Chlorocebus sabaeus Vesicle associated membrane protein 5 (VAMP5) [A0A0D9RUH4]

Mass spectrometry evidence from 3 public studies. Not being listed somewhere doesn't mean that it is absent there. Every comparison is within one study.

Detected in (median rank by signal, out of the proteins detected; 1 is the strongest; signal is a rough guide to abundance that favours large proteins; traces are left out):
- Vero E6 cells; no. 2400 of 5100 (2 studies, 1300 to 3400)
- Vero E6 cells (Chlorocebus sabaeus with Severe acute respiratory syndrome coronavirus 2); no. 2800 of 5200 (2 studies, 1900 to 3700)
- COS-7 cells; no. 5100 of 7900 (1 study)